## Toxoplasma gondii TGGT1_363940 (putative transmembrane protein)

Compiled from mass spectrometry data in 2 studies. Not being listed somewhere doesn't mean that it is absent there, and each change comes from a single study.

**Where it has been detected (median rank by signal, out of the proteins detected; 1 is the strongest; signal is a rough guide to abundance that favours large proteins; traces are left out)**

• cultured cells; rank 1800 of 2600 (1 study)
• tachyzoites; rank 2700 of 5300 (1 study)

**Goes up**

• iron depletion (deferoxamine) vs control, in Toxoplasma gondii GT1 tachyzoites purified from infected human foreskin fibroblast cultures: 3.2× (n=3)